**Rattus norvegicus Brd3 Bromodomain containing 3 [B5DF71]**

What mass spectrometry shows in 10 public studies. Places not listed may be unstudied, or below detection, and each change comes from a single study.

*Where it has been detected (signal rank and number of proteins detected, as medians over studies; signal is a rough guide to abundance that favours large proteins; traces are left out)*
- heart primordium; no. 1700 of 7200 (1 study)
- primitive heart tube; no. 2200 of 7100 (1 study)
- R28 cells; no. 1800 of 4200 (1 study)
- thymus; no. 2100 of 3800 (1 study)
- testis; no. 2600 of 5600 (1 study)
- INS-1E cells; no. 3900 of 10000 (1 study)
- bone marrow mesenchymal stromal cells; no. 3300 of 7300 (1 study)
- INS-1 cells; no. 3000 of 4600 (1 study)
- neurointermediate lobe of pituitary; no. 4200 of 7400 (2 studies, 3800 to 4500)
- cultured neuronal cells; no. 4100 of 6300 (1 study)

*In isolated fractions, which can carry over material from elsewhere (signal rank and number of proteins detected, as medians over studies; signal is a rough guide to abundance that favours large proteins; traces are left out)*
- INS-1E cells, membranes; no. 1600 of 9300 (1 study)

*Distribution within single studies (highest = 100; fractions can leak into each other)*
- fractions of INS-1E cells: membranes 100, nucleus 36, whole 28, cytoplasm 6

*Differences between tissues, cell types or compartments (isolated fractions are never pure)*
- Rattus norvegicus INS-1E cells; cytoplasm vs total lysate: 6.9-fold lower (n=3)
- Rattus norvegicus INS-1E cells; membrane fraction vs total lysate: 2.9-fold higher (n=3)
- Rattus norvegicus; testis vs kidney: 4.4-fold higher (n=4)